A0A131XWH3 putative beta tubulin in Ixodes ricinus

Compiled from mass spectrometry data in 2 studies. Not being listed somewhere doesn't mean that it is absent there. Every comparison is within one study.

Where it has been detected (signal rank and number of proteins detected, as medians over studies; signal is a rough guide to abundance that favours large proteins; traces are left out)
* midgut  #320 of 930 (2 studies, 220 to 410)

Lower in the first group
* midgut of adult female Ixodes ricinus ticks; 5 days of feeding vs unfed: 5.1× (n=3)
* midgut of adult female Ixodes ricinus ticks; 4 days after detachment vs unfed: 6.1× (n=3)
* midgut of adult female Ixodes ricinus ticks; 6 days after detachment vs unfed: 3.9× (n=3)
* midgut of adult female Ixodes ricinus ticks; 11 days after detachment vs unfed: 4.9× (n=3)